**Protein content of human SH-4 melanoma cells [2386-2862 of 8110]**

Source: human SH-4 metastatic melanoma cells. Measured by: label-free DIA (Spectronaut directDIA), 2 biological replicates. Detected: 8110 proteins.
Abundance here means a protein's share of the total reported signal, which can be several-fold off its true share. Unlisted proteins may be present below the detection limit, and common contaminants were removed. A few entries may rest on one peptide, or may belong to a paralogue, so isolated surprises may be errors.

| gene | name | share (ppm) |
| --- | --- | --- |
| RAB27B | Ras-related protein Rab-27B | 66 |
| UBE2O | (E3-independent) E2 ubiquitin-conjugating enzyme | 66 |
| ABHD12 | Lysophosphatidylserine lipase ABHD12 | 66 |
| KYAT3 | Kynurenine--oxoglutarate transaminase 3 | 66 |
| MRPS35 | Small ribosomal subunit protein mS35 | 65 |
| MRPS25 | Small ribosomal subunit protein mS25 | 65 |
| SMU1 | WD40 repeat-containing protein SMU1 | 65 |
| SNX27 | Sorting nexin-27 | 65 |
| CC2D1A | Coiled-coil and C2 domain-containing protein 1A | 65 |
| ASPSCR1 | Tether containing UBX domain for GLUT4 | 65 |
| CDC16 | Cell division cycle protein 16 homolog | 65 |
| SCFD1 | Sec1 family domain-containing protein 1 | 65 |
| PARN | Poly(A)-specific ribonuclease PARN | 65 |
| UBXN7 | UBX domain-containing protein 7 | 65 |
| ECM1 | Extracellular matrix protein 1 | 65 |
| CPSF2 | Cleavage and polyadenylation specificity factor subunit 2 | 65 |
| GINS2 | DNA replication complex GINS protein PSF2 | 65 |
| POLR2C | DNA-directed RNA polymerase II subunit RPB3 | 65 |
| RPE | Ribulose-phosphate 3-epimerase | 65 |
| IGF2BP3 | Insulin-like growth factor 2 mRNA-binding protein 3 | 65 |
| APH1A | Gamma-secretase subunit APH-1A | 65 |
| SYNJ2BP | Synaptojanin-2-binding protein | 65 |
| SELENOF | Selenoprotein F | 65 |
| INPP4B | Inositol polyphosphate 4-phosphatase type II | 65 |
| WDR3 | WD repeat-containing protein 3 | 65 |
| VPS16 | Vacuolar protein sorting-associated protein 16 homolog | 64 |
| TST | Thiosulfate sulfurtransferase | 64 |
| RNF114 | E3 ubiquitin-protein ligase RNF114 | 64 |
| RIC8A | Chaperone Ric-8A | 64 |
| ARFGEF1 | Brefeldin A-inhibited guanine nucleotide-exchange protein 1 | 64 |
| CMTR1 | Cap-specific mRNA (nucleoside-2'-O-)-methyltransferase 1 | 64 |
| NUP43 | Nucleoporin Nup43 | 64 |
| TUBA8 | Tubulin alpha-8 chain | 64 |
| LRRC40 | Leucine-rich repeat-containing protein 40 | 64 |
| EHD1 | EH domain-containing protein 1 | 64 |
| NUDT4B | Diphosphoinositol polyphosphate phosphohydrolase NUDT4B | 64 |
| TSKS | Testis-specific serine kinase substrate | 64 |
| TMEM65 | Transmembrane protein 65 | 64 |
| SON | Protein SON | 64 |
| WASF2 | Actin-binding protein WASF2 | 64 |
| MRPS30 | Large ribosomal subunit protein mL65 | 64 |
| PHLDB1 | Pleckstrin homology-like domain family B member 1 | 64 |
| NCLN | BOS complex subunit NCLN | 64 |
| TNFAIP2 | Tumor necrosis factor alpha-induced protein 2 | 64 |
| LIMA1 | LIM domain and actin-binding protein 1 | 64 |
| NOC4L | Nucleolar complex protein 4 homolog | 64 |
| SEPTIN8 | Septin-8 | 64 |
| CLPB | Mitochondrial disaggregase | 64 |
| TSR2 | Pre-rRNA-processing protein TSR2 homolog | 64 |
| SDCBP2 | Syntenin-2 | 64 |
| LRBA | Lipopolysaccharide-responsive and beige-like anchor protein | 64 |
| MRPL16 | Large ribosomal subunit protein uL16m | 64 |
| NEDD4 | E3 ubiquitin-protein ligase NEDD4 | 64 |
| ZC3HC1 | Zinc finger C3HC-type protein 1 | 64 |
| SRPK2 | SRSF protein kinase 2 | 64 |
| DCK | Deoxycytidine kinase | 64 |
| CUL4B | Cullin-4B | 63 |
| EIF2B3 | Translation initiation factor eIF2B subunit gamma | 63 |
| ULK1 | Serine/threonine-protein kinase ULK1 | 63 |
| TBC1D7 | TBC1 domain family member 7 | 63 |
| TMEM41B | Transmembrane protein 41B | 63 |
| DHX36 | ATP-dependent DNA/RNA helicase DHX36 | 63 |
| PMM2 | Phosphomannomutase 2 | 63 |
| RNASET2 | Ribonuclease T2 | 63 |
| ABI1 | Abl interactor 1 | 63 |
| GYPC | Glycophorin-C | 63 |
| SCRN1 | Secernin-1 | 63 |
| ZC3H15 | Zinc finger CCCH domain-containing protein 15 | 63 |
| MRPS31 | Small ribosomal subunit protein mS31 | 63 |
| CEPT1 | Choline/ethanolaminephosphotransferase 1 | 63 |
| FAM184B | Protein FAM184B | 63 |
| SLC7A1 | High affinity cationic amino acid transporter 1 | 63 |
| RP2 | Protein XRP2 | 63 |
| SMARCA4 | SWI/SNF-related matrix-associated actin-dependent regulator of chromatin subfamily A member 4 | 63 |
| CMTM7 | CKLF-like MARVEL transmembrane domain-containing protein 7 | 63 |
| HMGB3 | High mobility group protein B3 | 63 |
| SIL1 | Nucleotide exchange factor SIL1 | 63 |
| DLGAP4 | Disks large-associated protein 4 | 63 |
| C11orf68 | UPF0696 protein C11orf68 | 63 |
| MRPS14 | Small ribosomal subunit protein uS14m | 63 |
| MTX2 | Metaxin-2 | 62 |
| PRIM2 | DNA primase large subunit | 62 |
| POGLUT3 | Protein O-glucosyltransferase 3 | 62 |
| BPHL | Serine hydrolase BPHL | 62 |
| RRAGA | Ras-related GTP-binding protein A | 62 |
| DR1 | Protein Dr1 | 62 |
| PITPNA | Phosphatidylinositol transfer protein alpha isoform | 62 |
| VAMP7 | Vesicle-associated membrane protein 7 | 62 |
| PRCP | Lysosomal Pro-X carboxypeptidase | 62 |
| PBXIP1 | Pre-B-cell leukemia transcription factor-interacting protein 1 | 62 |
| HAX1 | HCLS1-associated protein X-1 | 62 |
| YIPF4 | Protein YIPF4 | 62 |
| ZNRD2 | Protein ZNRD2 | 62 |
| CMTM3 | CKLF-like MARVEL transmembrane domain-containing protein 3 | 62 |
| MCCC1 | Methylcrotonoyl-CoA carboxylase subunit alpha, mitochondrial | 62 |
| PSMG1 | Proteasome assembly chaperone 1 | 62 |
| PPCS | Phosphopantothenate--cysteine ligase | 62 |
| ADNP | Activity-dependent neuroprotector homeobox protein | 62 |
| ACOX1 | Peroxisomal acyl-coenzyme A oxidase 1 | 62 |
| MCMBP | Mini-chromosome maintenance complex-binding protein | 62 |
| MEPCE | 7SK snRNA methylphosphate capping enzyme | 62 |
| SCYL1 | N-terminal kinase-like protein | 62 |
| PUM2 | Pumilio homolog 2 | 62 |
| SLFN5 | Schlafen family member 5 | 62 |
| PUS7 | Pseudouridylate synthase 7 homolog | 62 |
| KSR1 | Kinase suppressor of Ras 1 | 62 |
| PACSIN3 | Protein kinase C and casein kinase substrate in neurons protein 3 | 62 |
| ARFGEF2 | Brefeldin A-inhibited guanine nucleotide-exchange protein 2 | 62 |
| PSMB9 | Proteasome subunit beta type-9 | 62 |
| PTPN11 | Tyrosine-protein phosphatase non-receptor type 11 | 61 |
| PER1 | Period circadian protein homolog 1 | 61 |
| MRPL53 | Large ribosomal subunit protein mL53 | 61 |
| PITRM1 | Presequence protease, mitochondrial | 61 |
| PIP4K2C | Phosphatidylinositol 5-phosphate 4-kinase type-2 gamma | 61 |
| AK6 | Adenylate kinase isoenzyme 6 | 61 |
| SRC | Proto-oncogene tyrosine-protein kinase Src | 61 |
| TFB2M | Dimethyladenosine transferase 2, mitochondrial | 61 |
| FNTB | Protein farnesyltransferase subunit beta | 61 |
| FAM114A2 | Protein FAM114A2 | 61 |
| MOV10 | Helicase MOV-10 | 61 |
| ROCK2 | Rho-associated protein kinase 2 | 61 |
| PRPF38A | Pre-mRNA-splicing factor 38A | 61 |
| CCDC47 | PAT complex subunit CCDC47 | 61 |
| AASS | Alpha-aminoadipic semialdehyde synthase, mitochondrial | 61 |
| FAHD2A | Oxaloacetate tautomerase FAHD2A, mitochondrial | 61 |
| GNAQ | Guanine nucleotide-binding protein G(q) subunit alpha | 61 |
| EMC3 | ER membrane protein complex subunit 3 | 61 |
| SLK | STE20-like serine/threonine-protein kinase | 61 |
| GPCPD1 | Glycerophosphocholine phosphodiesterase GPCPD1 | 61 |
| AATF | Protein AATF | 61 |
| RAB6C | Ras-related protein Rab-6C | 61 |
| SEC62 | Translocation protein SEC62 | 61 |
| GTPBP4 | GTP-binding protein 4 | 61 |
| MAPK14 | Mitogen-activated protein kinase 14 | 61 |
| DHFR | Dihydrofolate reductase | 61 |
| LARS2 | Leucine--tRNA ligase, mitochondrial | 61 |
| TBC1D15 | TBC1 domain family member 15 | 61 |
| DNAL4 | Dynein axonemal light chain 4 | 61 |
| SPAG7 | Sperm-associated antigen 7 | 61 |
| MRPS10 | Small ribosomal subunit protein uS10m | 61 |
| SCPEP1 | Retinoid-inducible serine carboxypeptidase | 60 |
| RRP1 | Ribosomal RNA processing protein 1 homolog A | 60 |
| FAM136A | Protein FAM136A | 60 |
| DDX56 | Probable ATP-dependent RNA helicase DDX56 | 60 |
| RRAGC | Ras-related GTP-binding protein C | 60 |
| NISCH | Nischarin | 60 |
| PPIE | Peptidyl-prolyl cis-trans isomerase E | 60 |
| MDP1 | Magnesium-dependent phosphatase 1 | 60 |
| CHCHD4 | Mitochondrial intermembrane space import and assembly protein 40 | 60 |
| NUP210 | Nuclear pore membrane glycoprotein 210 | 60 |
| TSR1 | Pre-rRNA-processing protein TSR1 homolog | 60 |
| MPI | Mannose-6-phosphate isomerase | 60 |
| PDCD4 | Programmed cell death protein 4 | 60 |
| IRF2BPL | Probable E3 ubiquitin-protein ligase IRF2BPL | 60 |
| VASP | Vasodilator-stimulated phosphoprotein | 60 |
| EMC6 | ER membrane protein complex subunit 6 | 60 |
| FAM98B | Protein FAM98B | 60 |
| MRPL54 | Large ribosomal subunit protein mL54 | 60 |
| NUDT9 | ADP-ribose pyrophosphatase, mitochondrial | 60 |
| D2HGDH | D-2-hydroxyglutarate dehydrogenase, mitochondrial | 60 |
| P4HA2 | Prolyl 4-hydroxylase subunit alpha-2 | 60 |
| CCDC22 | Coiled-coil domain-containing protein 22 | 60 |
| HTATSF1 | 17S U2 SnRNP complex component HTATSF1 | 60 |
| TFB1M | Dimethyladenosine transferase 1, mitochondrial | 60 |
| GOLGB1 | Golgin subfamily B member 1 | 60 |
| TIMM8B | Mitochondrial import inner membrane translocase subunit Tim8 B | 60 |
| AP3S2 | AP-3 complex subunit sigma-2 | 60 |
| SRGAP2 | SLIT-ROBO Rho GTPase-activating protein 2 | 60 |
| PPP1R10 | Serine/threonine-protein phosphatase 1 regulatory subunit 10 | 60 |
| TRNT1 | CCA tRNA nucleotidyltransferase 1, mitochondrial | 59 |
| CELF1 | CUGBP Elav-like family member 1 | 59 |
| ENY2 | Transcription and mRNA export factor ENY2 | 59 |
| SENP3 | Sentrin-specific protease 3 | 59 |
| MRPS24 | Small ribosomal subunit protein uS3m | 59 |
| PPFIBP1 | Liprin-beta-1 | 59 |
| RING1 | E3 ubiquitin-protein ligase RING1 | 59 |
| GRN | Progranulin | 59 |
| RASSF8 | Ras association domain-containing protein 8 | 59 |
| NUFIP2 | FMR1-interacting protein NUFIP2 | 59 |
| NUBP1 | Cytosolic Fe-S cluster assembly factor NUBP1 | 59 |
| GOLT1B | Vesicle transport protein GOT1B | 59 |
| GPD1L | Glycerol-3-phosphate dehydrogenase 1-like protein | 59 |
| NDUFA6 | NADH dehydrogenase [ubiquinone] 1 alpha subcomplex subunit 6 | 59 |
| CPSF7 | Cleavage and polyadenylation specificity factor subunit 7 | 59 |
| OASL | 2'-5'-oligoadenylate synthase-like protein | 59 |
| LZIC | Protein LZIC | 59 |
| UBXN4 | UBX domain-containing protein 4 | 59 |
| SNX4 | Sorting nexin-4 | 59 |
| ERMP1 | Endoplasmic reticulum metallopeptidase 1 | 59 |
| LRCH1 | Leucine-rich repeat and calponin homology domain-containing protein 1 | 59 |
| APPL1 | DCC-interacting protein 13-alpha | 59 |
| SMARCC2 | SWI/SNF complex subunit SMARCC2 | 59 |
| OSTC | Oligosaccharyltransferase complex subunit OSTC | 59 |
| PDXDC1 | Pyridoxal-dependent decarboxylase domain-containing protein 1 | 59 |
| SIGMAR1 | Sigma non-opioid intracellular receptor 1 | 59 |
| FUCA1 | Tissue alpha-L-fucosidase | 59 |
| TAPBP | Tapasin | 59 |
| TOM1 | Target of Myb1 membrane trafficking protein | 59 |
| MIX23 | Protein MIX23 | 58 |
| DERA | Deoxyribose-phosphate aldolase | 58 |
| NUDCD3 | NudC domain-containing protein 3 | 58 |
| RAB35 | Ras-related protein Rab-35 | 58 |
| LRCH2 | Leucine-rich repeat and calponin homology domain-containing protein 2 | 58 |
| CYP51A1 | Lanosterol 14-alpha demethylase | 58 |
| NUP85 | Nuclear pore complex protein Nup85 | 58 |
| CDK9 | Cyclin-dependent kinase 9 | 58 |
| PYM1 | Partner of Y14 and mago | 58 |
| FAM20C | Extracellular serine/threonine protein kinase FAM20C | 58 |
| MYO1D | Unconventional myosin-Id | 58 |
| NELFCD | Negative elongation factor C/D | 58 |
| CWC15 | Spliceosome-associated protein CWC15 homolog | 58 |
| STAG2 | Cohesin subunit SA-2 | 58 |
| TRAPPC4 | Trafficking protein particle complex subunit 4 | 58 |
| UBE2E3 | Ubiquitin-conjugating enzyme E2 E3 | 58 |
| TAX1BP3 | Tax1-binding protein 3 | 58 |
| SLC27A1 | Long-chain fatty acid transport protein 1 | 58 |
| BAZ1B | Tyrosine-protein kinase BAZ1B | 58 |
| GAMT | Guanidinoacetate N-methyltransferase | 58 |
| MTOR | Serine/threonine-protein kinase mTOR | 58 |
| VWA8 | von Willebrand factor A domain-containing protein 8 | 58 |
| XPO4 | Exportin-4 | 58 |
| SAP30BP | SAP30-binding protein | 58 |
| KDM4B | Lysine-specific demethylase 4B | 58 |
| MTHFS | 5-formyltetrahydrofolate cyclo-ligase | 58 |
| LRP1 | Prolow-density lipoprotein receptor-related protein 1 | 58 |
| SAR1A | Small COPII coat GTPase SAR1A | 58 |
| RTL8C | Retrotransposon Gag-like protein 8C | 58 |
| VMP1 | Vacuole membrane protein 1 | 58 |
| NT5DC1 | 5'-nucleotidase domain-containing protein 1 | 58 |
| PEX19 | Peroxisomal biogenesis factor 19 | 58 |
| STK26 | Serine/threonine-protein kinase 26 | 57 |
| ATP2C1 | Calcium-transporting ATPase type 2C member 1 | 57 |
| PAK1 | Serine/threonine-protein kinase PAK 1 | 57 |
| YME1L1 | ATP-dependent zinc metalloprotease YME1L1 | 57 |
| TSG101 | Tumor susceptibility gene 101 protein | 57 |
| DDI2 | Protein DDI1 homolog 2 | 57 |
| TATDN1 | Deoxyribonuclease TATDN1 | 57 |
| CBX4 | E3 SUMO-protein ligase CBX4 | 57 |
| COL11A1 | Collagen alpha-1(XI) chain | 57 |
| CHPF | Chondroitin sulfate synthase 2 | 57 |
| CHMP4A | Charged multivesicular body protein 4a | 57 |
| VCAM1 | Vascular cell adhesion protein 1 | 57 |
| TESC | Calcineurin B homologous protein 3 | 57 |
| ECPAS | Proteasome adapter and scaffold protein ECM29 | 57 |
| PALS2 | Protein PALS2 | 57 |
| MEA1 | Male-enhanced antigen 1 | 57 |
| RTF1 | RNA polymerase-associated protein RTF1 homolog | 57 |
| PREPL | Prolyl endopeptidase-like | 57 |
| ANKRD28 | Serine/threonine-protein phosphatase 6 regulatory ankyrin repeat subunit A | 57 |
| ILVBL | 2-hydroxyacyl-CoA lyase 2 | 57 |
| OGA | Protein O-GlcNAcase | 57 |
| SH3GLB2 | Endophilin-B2 | 57 |
| ECHDC1 | Ethylmalonyl-CoA decarboxylase | 57 |
| MITF | Microphthalmia-associated transcription factor | 57 |
| TBCC | Tubulin-specific chaperone C | 57 |
| EMC8 | ER membrane protein complex subunit 8 | 56 |
| CPSF3 | Cleavage and polyadenylation specificity factor subunit 3 | 56 |
| ARAP1 | Arf-GAP with Rho-GAP domain, ANK repeat and PH domain-containing protein 1 | 56 |
| TACO1 | Translational activator of cytochrome c oxidase 1 | 56 |
| PIGK | GPI-anchor transamidase | 56 |
| AQR | RNA helicase aquarius | 56 |
| CHMP2A | Charged multivesicular body protein 2a | 56 |
| RPS6KA5 | Ribosomal protein S6 kinase alpha-5 | 56 |
| NOSIP | Nitric oxide synthase-interacting protein | 56 |
| EIF2B5 | Translation initiation factor eIF2B subunit epsilon | 56 |
| ANKFY1 | Rabankyrin-5 | 56 |
| YARS2 | Tyrosine--tRNA ligase, mitochondrial | 56 |
| LRRFIP2 | Leucine-rich repeat flightless-interacting protein 2 | 56 |
| EML3 | Echinoderm microtubule-associated protein-like 3 | 56 |
| GNG2 | Guanine nucleotide-binding protein G(I)/G(S)/G(O) subunit gamma-2 | 56 |
| NOL10 | Nucleolar protein 10 | 56 |
| SUPT6H | Transcription elongation factor SPT6 | 56 |
| SOX10 | Transcription factor SOX-10 | 56 |
| UBE2Q1 | Ubiquitin-conjugating enzyme E2 Q1 | 56 |
| TBL1XR1 | F-box-like/WD repeat-containing protein TBL1XR1 | 56 |
| VAPB | Vesicle-associated membrane protein-associated protein B/C | 56 |
| RAB4A | Ras-related protein Rab-4A | 56 |
| ERG28 | Ergosterol biosynthetic protein 28 homolog | 56 |
| RBM15 | RNA-binding protein 15 | 56 |
| CMSS1 | Protein CMSS1 | 56 |
| ALG5 | Dolichyl-phosphate beta-glucosyltransferase | 56 |
| TSPAN14 | Tetraspanin-14 | 56 |
| MB21D2 | Nucleotidyltransferase MB21D2 | 56 |
| ASB15 | Ankyrin repeat and SOCS box protein 15 | 56 |
| ALG3 | Dol-P-Man:Man(5)GlcNAc(2)-PP-Dol alpha-1,3-mannosyltransferase | 56 |
| IMP4 | U3 small nucleolar ribonucleoprotein protein IMP4 | 56 |
| CPSF1 | Cleavage and polyadenylation specificity factor subunit 1 | 56 |
| SLC5A6 | Sodium-dependent multivitamin transporter | 56 |
| PPP1R8 | Nuclear inhibitor of protein phosphatase 1 | 56 |
| EARS2 | Nondiscriminating glutamyl-tRNA synthetase EARS2, mitochondrial | 56 |
| EPB41L3 | Band 4.1-like protein 3 | 56 |
| HOOK3 | Protein Hook homolog 3 | 56 |
| JTB | Protein JTB | 56 |
| PCCB | Propionyl-CoA carboxylase beta chain, mitochondrial | 56 |
| HP1BP3 | Heterochromatin protein 1-binding protein 3 | 56 |
| STK3 | Serine/threonine-protein kinase 3 | 56 |
| QSOX1 | Sulfhydryl oxidase 1 | 55 |
| NECAP1 | Adaptin ear-binding coat-associated protein 1 | 55 |
| LRRC57 | Leucine-rich repeat-containing protein 57 | 55 |
| CSNK2A2 | Casein kinase II subunit alpha' | 55 |
| NXN | Nucleoredoxin | 55 |
| RNF126 | E3 ubiquitin-protein ligase RNF126 | 55 |
| BRI3BP | BRI3-binding protein | 55 |
| RDH13 | Retinol dehydrogenase 13 | 55 |
| CPT2 | Carnitine O-palmitoyltransferase 2, mitochondrial | 55 |
| FASTKD5 | FAST kinase domain-containing protein 5, mitochondrial | 55 |
| FMC1 | Protein FMC1 homolog | 55 |
| CERT1 | Ceramide transfer protein | 55 |
| DERL2 | Derlin-2 | 55 |
| ERAL1 | GTPase Era, mitochondrial | 55 |
| CCND1 | G1/S-specific cyclin-D1 | 55 |
| NPC1 | NPC intracellular cholesterol transporter 1 | 55 |
| MIPEP | Mitochondrial intermediate peptidase | 55 |
| SRA1 | Steroid receptor RNA activator 1 | 55 |
| CHMP6 | Charged multivesicular body protein 6 | 55 |
| SLC35F6 | Solute carrier family 35 member F6 | 55 |
| EGLN1 | Egl nine homolog 1 | 55 |
| KIF13B | Kinesin-like protein KIF13B | 55 |
| TMED2 | Transmembrane emp24 domain-containing protein 2 | 55 |
| FAM114A1 | Protein NOXP20 | 55 |
| SNAPIN | SNARE-associated protein Snapin | 55 |
| PLEKHA2 | Pleckstrin homology domain-containing family A member 2 | 55 |
| LYAR | Cell growth-regulating nucleolar protein | 55 |
| RPF2 | Ribosome production factor 2 homolog | 55 |
| WASHC4 | WASH complex subunit 4 | 55 |
| CWC27 | Spliceosome-associated protein CWC27 homolog | 55 |
| CDC73 | Parafibromin | 55 |
| PHAX | Phosphorylated adapter RNA export protein | 55 |
| AAMP | Angio-associated migratory cell protein | 55 |
| SEC24A | Protein transport protein Sec24A | 55 |
| RHBDD2 | Rhomboid domain-containing protein 2 | 55 |
| ABI2 | Abl interactor 2 | 55 |
| SURF1 | Surfeit locus protein 1 | 55 |
| GTF2F2 | General transcription factor IIF subunit 2 | 55 |
| MPC2 | Mitochondrial pyruvate carrier 2 | 55 |
| HSF1 | Heat shock factor protein 1 | 55 |
| CRYL1 | Lambda-crystallin homolog | 55 |
| LCLAT1 | Lysocardiolipin acyltransferase 1 | 55 |
| GGA1 | ADP-ribosylation factor-binding protein GGA1 | 54 |
| HYDIN | Hydrocephalus-inducing protein homolog | 54 |
| PI4K2A | Phosphatidylinositol 4-kinase type 2-alpha | 54 |
| SCAF4 | SR-related and CTD-associated factor 4 | 54 |
| CRAT | Carnitine O-acetyltransferase | 54 |
| UBE2L6 | Ubiquitin/ISG15-conjugating enzyme E2 L6 | 54 |
| ACADSB | Short/branched chain specific acyl-CoA dehydrogenase, mitochondrial | 54 |
| CDC27 | Cell division cycle protein 27 homolog | 54 |
| MT2A | Metallothionein-2 | 54 |
| MICOS13 | MICOS complex subunit MIC13 | 54 |
| LARP4B | La-related protein 4B | 54 |
| CUL5 | Cullin-5 | 54 |
| AGAP3 | Arf-GAP with GTPase, ANK repeat and PH domain-containing protein 3 | 54 |
| GCAT | 2-amino-3-ketobutyrate coenzyme A ligase, mitochondrial | 54 |
| PSMG2 | Proteasome assembly chaperone 2 | 54 |
| GON7 | EKC/KEOPS complex subunit GON7 | 54 |
| YLPM1 | YLP motif-containing protein 1 | 54 |
| ZC3H14 | Zinc finger CCCH domain-containing protein 14 | 54 |
| CLASP1 | CLIP-associating protein 1 | 54 |
| ASL | Argininosuccinate lyase | 54 |
| YAP1 | Transcriptional coactivator YAP1 | 54 |
| PTPN23 | Tyrosine-protein phosphatase non-receptor type 23 | 54 |
| UBE4A | Ubiquitin conjugation factor E4 A | 54 |
| AKR1C2 | Aldo-keto reductase family 1 member C2 | 54 |
| VMA21 | Vacuolar ATPase assembly integral membrane protein VMA21 | 54 |
| PEX14 | Peroxisomal membrane protein PEX14 | 54 |
| GTF3C4 | General transcription factor 3C polypeptide 4 | 54 |
| IGSF8 | Immunoglobulin superfamily member 8 | 54 |
| PTPRF | Receptor-type tyrosine-protein phosphatase F | 54 |
| PRRC1 | Protein PRRC1 | 54 |
| TOM1L1 | TOM1-like protein 1 | 54 |
| DECR2 | Peroxisomal 2,4-dienoyl-CoA reductase [(3E)-enoyl-CoA-producing] | 54 |
| EPS8 | Epidermal growth factor receptor kinase substrate 8 | 54 |
| PDS5A | Sister chromatid cohesion protein PDS5 homolog A | 54 |
| FLAD1 | FAD synthase | 53 |
| ANAPC7 | Anaphase-promoting complex subunit 7 | 53 |
| ZFR | Zinc finger RNA-binding protein | 53 |
| PRRC2A | Protein PRRC2A | 53 |
| TMEM164 | Transmembrane protein 164 | 53 |
| MSTO1 | Protein misato homolog 1 | 53 |
| TRMT61A | tRNA (adenine(58)-N(1))-methyltransferase catalytic subunit TRMT61A | 53 |
| CSTF3 | Cleavage stimulation factor subunit 3 | 53 |
| DCAF7 | DDB1- and CUL4-associated factor 7 | 53 |
| DTX3L | E3 ubiquitin-protein ligase DTX3L | 53 |
| ATG4B | Cysteine protease ATG4B | 53 |
| TOR1AIP2 | Torsin-1A-interacting protein 2 | 53 |
| ACP5 | Tartrate-resistant acid phosphatase type 5 | 53 |
| PAK1IP1 | p21-activated protein kinase-interacting protein 1 | 53 |
| HGH1 | Protein HGH1 homolog | 53 |
| NIF3L1 | NIF3-like protein 1 | 53 |
| MT-ND4 | NADH-ubiquinone oxidoreductase chain 4 | 53 |
| AUP1 | Lipid droplet-regulating VLDL assembly factor AUP1 | 53 |
| TRMT2A | tRNA (uracil-5-)-methyltransferase homolog A | 53 |
| NOP10 | H/ACA ribonucleoprotein complex subunit 3 | 53 |
| GNE | Bifunctional UDP-N-acetylglucosamine 2-epimerase/N-acetylmannosamine kinase | 53 |
| SCO1 | Protein SCO1 homolog, mitochondrial | 53 |
| DNAJC10 | DnaJ homolog subfamily C member 10 | 53 |
| NSUN4 | 5-cytosine rRNA methyltransferase NSUN4 | 53 |
| NUDT16 | U8 snoRNA-decapping enzyme | 53 |
| PCM1 | Pericentriolar material 1 protein | 53 |
| MPHOSPH10 | U3 small nucleolar ribonucleoprotein protein MPP10 | 53 |
| TBL1X | F-box-like/WD repeat-containing protein TBL1X | 53 |
| TMEM214 | Transmembrane protein 214 | 53 |
| NDE1 | Nuclear distribution protein nudE homolog 1 | 53 |
| PTGES2 | Prostaglandin E synthase 2 | 52 |
| DCTN4 | Dynactin subunit 4 | 52 |
| SDSL | Serine dehydratase-like | 52 |
| RPS19BP1 | Active regulator of SIRT1 | 52 |
| TMUB1 | Transmembrane and ubiquitin-like domain-containing protein 1 | 52 |
| CHRAC1 | Chromatin accessibility complex protein 1 | 52 |
| SEC24B | Protein transport protein Sec24B | 52 |
| SYMPK | Symplekin | 52 |
| IVNS1ABP | Influenza virus NS1A-binding protein | 52 |
| HPS5 | BLOC-2 complex member HPS5 | 52 |
| MARCKS | Myristoylated alanine-rich C-kinase substrate | 52 |
| SPC24 | Kinetochore protein Spc24 | 52 |
| NAPRT | Nicotinate phosphoribosyltransferase | 52 |
| EXOSC1 | Exosome complex component CSL4 | 52 |
| CTSA | Lysosomal protective protein | 52 |
| WDR33 | pre-mRNA 3' end processing protein WDR33 | 52 |
| CLCN7 | H(+)/Cl(-) exchange transporter 7 | 52 |
| RIF1 | Telomere-associated protein RIF1 | 52 |
| BIN1 | Myc box-dependent-interacting protein 1 | 52 |
| LIG3 | DNA ligase 3 | 52 |
| UBAP2 | Ubiquitin-associated protein 2 | 52 |
| DKC1 | H/ACA ribonucleoprotein complex subunit DKC1 | 52 |
| IKBKG | NF-kappa-B essential modulator | 52 |
| ARMCX3 | Armadillo repeat-containing X-linked protein 3 | 52 |
| DCAF13 | DDB1- and CUL4-associated factor 13 | 52 |
| CHCHD1 | Small ribosomal subunit protein mS37 | 52 |
| ALAD | Delta-aminolevulinic acid dehydratase | 52 |
| TBCE | Tubulin-specific chaperone E | 52 |
| KDM3B | Lysine-specific demethylase 3B | 52 |
| ELOVL1 | Very long chain fatty acid elongase 1 | 52 |
| TMEM11 | Transmembrane protein 11, mitochondrial | 52 |
| ARHGAP17 | Rho GTPase-activating protein 17 | 52 |
| DNPH1 | 5-hydroxymethyl-dUMP N-hydrolase | 52 |
| HDGFL3 | Hepatoma-derived growth factor-related protein 3 | 52 |
| AKT1 | RAC-alpha serine/threonine-protein kinase | 52 |
| LRRC20 | Leucine-rich repeat-containing protein 20 | 52 |
| KRR1 | KRR1 small subunit processome component homolog | 52 |
| TNS3 | Tensin-3 | 52 |
| ARAF | Serine/threonine-protein kinase A-Raf | 52 |
| ZCCHC8 | Zinc finger CCHC domain-containing protein 8 | 52 |
| CZIB | CXXC motif containing zinc binding protein | 52 |
| MACF1 | Microtubule-actin cross-linking factor 1, isoforms 1/2/3/4/5 | 52 |
| ARGLU1 | Arginine and glutamate-rich protein 1 | 52 |
| TDRD7 | Tudor domain-containing protein 7 | 52 |
| GYS1 | Glycogen [starch] synthase, muscle | 52 |
| GCA | Grancalcin | 52 |
| PIGT | GPI-anchor transamidase component PIGT | 52 |
| PPM1A | Protein phosphatase 1A | 52 |
| SACM1L | Phosphatidylinositol-3-phosphatase SAC1 | 52 |
| LEMD2 | LEM domain-containing protein 2 | 51 |
| PLEKHO2 | Pleckstrin homology domain-containing family O member 2 | 51 |
| LY6E | Lymphocyte antigen 6E | 51 |
| ANGPTL2 | Angiopoietin-related protein 2 | 51 |
| ATP13A1 | Endoplasmic reticulum transmembrane helix translocase | 51 |
| KANK1 | KN motif and ankyrin repeat domain-containing protein 1 | 51 |
| ITSN2 | Intersectin-2 | 51 |
| DCAF8 | DDB1- and CUL4-associated factor 8 | 51 |
| RB1 | Retinoblastoma-associated protein | 51 |
| RBM22 | Pre-mRNA-splicing factor RBM22 | 51 |
| ADO | 2-aminoethanethiol dioxygenase | 51 |
| ESF1 | ESF1 homolog | 51 |
| GSK3B | Glycogen synthase kinase-3 beta | 51 |
| WDR11 | WD repeat-containing protein 11 | 51 |
| KDM6A | Lysine-specific demethylase 6A | 51 |
| UNG | Uracil-DNA glycosylase | 51 |
| NUDT19 | Acyl-coenzyme A diphosphatase NUDT19 | 51 |
| URM1 | Ubiquitin-related modifier 1 | 51 |
| MEF2D | Myocyte-specific enhancer factor 2D | 51 |
| ST6GALNAC1 | Alpha-N-acetylgalactosaminide alpha-2,6-sialyltransferase 1 | 51 |
| TAMM41 | Phosphatidate cytidylyltransferase, mitochondrial | 51 |
| KIFBP | KIF-binding protein | 51 |
| SQLE | Squalene monooxygenase | 51 |
| RBBP9 | Serine hydrolase RBBP9 | 51 |
| KDM1A | Lysine-specific histone demethylase 1A | 51 |
| PSEN1 | Presenilin-1 | 51 |